Immunoglobulin heavy variable 1-45 (IGHV1-45) in Homo sapiens [A0A0A0MS14]

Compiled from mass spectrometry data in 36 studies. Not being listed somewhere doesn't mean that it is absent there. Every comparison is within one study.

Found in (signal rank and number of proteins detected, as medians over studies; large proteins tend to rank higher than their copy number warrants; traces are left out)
* tear fluid  rank 380 of 2400 (5 studies, 240 to 1900)
* surgical drain fluid  rank 330 of 1700 (1 study)
* blood plasma  rank 230 of 410 (14 studies, middle half 160 to 300)
* blood serum  rank 250 of 420 (8 studies, middle half 220 to 280)
* drain fluid  rank 460 of 1500 (1 study)
* follicular fluid  rank 380 of 980 (1 study)
* saliva  rank 440 of 820 (2 studies, 360 to 520)
* bronchoalveolar lavage fluid  rank 680 of 1400 (2 studies, 510 to 840)
* aortic valve  rank 1600 of 3800 (1 study)
* thoracic aorta  rank 4600 of 6800 (1 study)

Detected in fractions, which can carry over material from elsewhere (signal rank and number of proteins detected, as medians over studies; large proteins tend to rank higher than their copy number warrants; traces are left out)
* blood plasma, extracellular vesicles  rank 230 of 1100 (2 studies, 190 to 260)

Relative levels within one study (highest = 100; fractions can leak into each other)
* fractions of blood plasma: whole 100, extracellular vesicles 54

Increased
* 3 months postpartum vs third trimester of pregnancy — serum from mothers in a mother-infant cohort — 1.9× (n=22)

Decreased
* postoperative leakage vs no leakage, day 3 after surgery — postoperative abdominal drain fluid from patients after pancreatic surgery — 1.7× (n=14)